# Pseudomonas aeruginosa Probable transcriptional regulator (PA1526) [Q9I3I7]

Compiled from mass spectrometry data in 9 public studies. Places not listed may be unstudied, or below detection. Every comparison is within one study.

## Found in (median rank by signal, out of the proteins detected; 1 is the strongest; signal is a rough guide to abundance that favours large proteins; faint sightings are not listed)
cultured cells (Pseudomonas aeruginosa with Pseudomonas phage WCHPA-P1)	#580 of 3400 (1 study)
cultured cells	#1600 of 2800 (7 studies, 550 to 2300)
cultured cells (Pseudomonas aeruginosa with Pseudomonas phage phiKZ)	#1600 of 2700 (1 study)
intracellular in epithelial cells (Pseudomonas aeruginosa with Homo sapiens)	#2900 of 4200 (1 study)

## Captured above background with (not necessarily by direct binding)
100 µM D3 probe enrichment vs DMSO [streptavidin enrichments of D3 probe-labelled proteins from Pseudomonas aeruginosa PAO1 cells]: 3.3-fold (n=4)